# Proteins co-purifying with biotin-tagged MBD2a from mouse embryonic stem cell nuclear extract

MBD2 and MBD3 are alternative, mutually exclusive subunits of the NuRD chromatin remodelling and histone deacetylase complex. Here, biotin-tagged MBD2a was expressed in mouse embryonic stem cells lacking Mbd3 and pulled down from nuclear extract with streptavidin beads. The comparison is against streptavidin beads incubated with wild-type nuclear extract that has no tagged bait. Proteins higher in the bait pull-down are candidate interaction partners of MBD2a.

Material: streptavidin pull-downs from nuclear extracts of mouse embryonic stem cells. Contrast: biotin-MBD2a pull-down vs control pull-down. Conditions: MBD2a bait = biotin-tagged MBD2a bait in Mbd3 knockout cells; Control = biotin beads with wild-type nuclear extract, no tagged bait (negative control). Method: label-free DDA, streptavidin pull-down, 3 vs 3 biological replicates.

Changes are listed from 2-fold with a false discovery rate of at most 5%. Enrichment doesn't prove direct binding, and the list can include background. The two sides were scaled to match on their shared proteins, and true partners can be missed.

Of 306 proteins tested, 85 were enriched.

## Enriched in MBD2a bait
Gatad2b [Q8VHR5]: 2000x, 3/3 agree, q=0.001; Znf219 [Q6IQX8]: 1900x, 3/3 agree, q=0.001; Mta1 [Q8K4B0]: 520x, 3/3 agree, q=0.01; Mbd2 [Q9Z2E1]: 350x, 3/3 agree, q=0.01; Mta3 [Q924K8]: 320x, 3/3 agree, q=0.01; Mta2 [Q9R190]: 320x, 3/3 agree, q=0.006; Cdk2ap1 [O35207]: 270x, 3/3 agree, q=0.02; Znf296 [E9Q6W4]: 240x, 3/3 agree, q=0.006; Bend3 [Q6PAL0]: 210x, 3/3 agree, q=0.001; Gatad2a [Q8CHY6]: 180x, 3/3 agree, q=0.007; Ehmt1 [Q5DW34]: 180x, 3/3 agree, q=0.001; Sall1 [Q9ER74]: 130x, 3/3 agree, q=0.007; Top1 [Q04750]: 60x, 3/3 agree, q=0.002; Znf462 [B1AWL2]: 59x, 3/3 agree, q=0.01; Ehmt2 [Q9Z148]: 48x, 3/3 agree, q=0.006; Hdac1 [O09106]: 40x, 3/3 agree, q=0.01; Sall4 [Q8BX22]: 31x, 3/3 agree, q=0.006; Hdac2 [P70288]: 30x, 3/3 agree, q=0.01; Parp1 [P11103]: 27x, 3/3 agree, q=0.02.
Chd4 [Q6PDQ2]: 15x, 3/3 agree, q=0.01; Znf532 [Q6NXK2]: 14x, 3/3 agree, q=0.002; Rbbp4 [Q60972]: 11x, 3/3 agree, q=0.05; Smarca4 [Q3TKT4]: 9.4x, 3/3 agree, q=0.001; Kpna2 [P52293]: 7.2x, 3/3 agree, q=0.04; Prmt1 [Q9JIF0]: 7.2x, 3/3 agree, q=0.02; Ctbp2 [P56546]: 7x, 3/3 agree, q=0.006; Rpl13 [P47963]: 6.9x, 3/3 agree, q=0.006; Mybbp1a [Q7TPV4]: 6.8x, 3/3 agree, q=0.006; Rplp2 [P99027]: 6.6x, 3/3 agree, q=0.01; Jarid2 [Q62315]: 6.6x, 3/3 agree, q=0.01; H1-5 [P43276]: 6.3x, 3/3 agree, q=0.01; Rpl7 [P14148]: 5.9x, 3/3 agree, q=0.01; Rpl18 [P35980]: 5.7x, 3/3 agree, q=0.006; Nacc1 [Q7TSZ8]: 5.6x, 3/3 agree, q=0.007; Rpl34 [Q9D1R9]: 5.6x, 3/3 agree, q=0.006; Rpl14 [Q9CR57]: 5.5x, 3/3 agree, q=0.002; Supt16h [Q920B9]: 5.4x, 3/3 agree, q=0.04; Lmnb1 [P14733]: 5.3x, 3/3 agree, q=0.007.
Rps4x [P62702]: 5.2x, 3/3 agree, q=0.03; Nop56 [Q9D6Z1]: 5.1x, 3/3 agree, q=0.01; Smarcc1 [P97496]: 4.9x, 3/3 agree, q=0.009; Rpl28 [P41105]: 4.8x, 3/3 agree, q=0.006; Rpl4 [Q9D8E6]: 4.7x, 3/3 agree, q=0.04; Ssrp1 [Q08943]: 4.6x, 3/3 agree, q=0.008; Rpl30 [P62889]: 4.6x, 3/3 agree, q=0.007; Mki67 [E9PVX6]: 4.6x, 3/3 agree, q=0.03; Nolc1 [E9Q5C9]: 4.4x, 3/3 agree, q=0.008; Rplp0 [P14869]: 4x, 3/3 agree, q=0.04; Rsl1d1 [Q8BVY0]: 3.8x, 3/3 agree, q=0.04; Rpl27a [P14115]: 3.6x, 3/3 agree, q=0.007; H3c2/H3c1 [P84228]: 3.6x, 3/3 agree, q=0.008; Ssb [P32067]: 3.5x, 3/3 agree, q=0.009; Rps8 [P62242]: 3.5x, 3/3 agree, q=0.008; Myef2 [Q8C854]: 3.3x, 3/3 agree, q=0.03; Rpl12 [P35979]: 3.3x, 3/3 agree, q=0.03; L1td1 [Q587J6]: 3.2x, 3/3 agree, q=0.02; Rps13 [P62301]: 3.1x, 3/3 agree, q=0.01.
H1-1 [P43275]: 3x, 3/3 agree, q=0.03; H2ac20/Hist2h2aa1 [Q64523]: 3x, 3/3 agree, q=0.04; H1-2 [P15864]: 2.9x, 3/3 agree, q=0.01; Elavl1 [P70372]: 2.9x, 3/3 agree, q=0.04; Nop2 [Q922K7]: 2.9x, 3/3 agree, q=0.05; Cbx3 [P23198]: 2.6x, 3/3 agree, q=0.03; Zfp998 [K7N769]: 2.6x, 3/3 agree, q=0.05; H4c1 [P62806]: 2.4x, 3/3 agree, q=0.03; Hist1h2bp/H2bc12/H2bc4/… [Q8CGP2]: 2.3x, 3/3 agree, q=0.03; Thrap3 [Q569Z6]: 2.2x, 3/3 agree, q=0.01; Hist1h2af/Hist1h2ap/Hist1h2ao/… [Q8CGP5]: 2.1x, 3/3 agree, q=0.04; Bclaf1 [Q8K019]: 2x, 3/3 agree, q=0.03.

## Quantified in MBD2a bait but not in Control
Zmynd8 [A2A484]: 3/3 replicates; Sall3 [Q62255]: 3/3 replicates; Znf521 [Q6KAS7]: 3/3 replicates; Prmt5 [Q8CIG8]: 3/3 replicates; Kpna3 [O35344]: 3/3 replicates; Wdr77 [Q99J09]: 3/3 replicates; Zbtb2 [Q3V3W4]: 3/3 replicates; Kpna4 [O35343]: 3/3 replicates; Prr12 [E9PYL2]: 3/3 replicates.
Ubn2 [Q80WC1]: 3/3 replicates; Casz1 [Q9CWL2]: 3/3 replicates; Phf14 [Q9D4H9]: 3/3 replicates; Rbpj [P31266]: 3/3 replicates; Bcl11a [Q9QYE3]: 3/3 replicates; Znf512b [Q6PHP4]: 3/3 replicates; Rps19 [Q9CZX8]: 3/3 replicates.

Enriched proteins include the NuRD core: MTA1-3, GATAD2A/B (p66), HDAC1/2, CHD4, RBBP4 and CDK2AP1. Beyond the core, MBD2a brings down zinc-finger partners such as ZNF219, ZNF296 and SALL1/3/4, the H3K9 methyltransferases EHMT1/EHMT2, and the PRMT5–WDR77 methylosome, which methylates arginines in the glycine–arginine-rich repeat of MBD2. Enrichment is measured against bead background and does not reflect how abundant each protein is in the cell.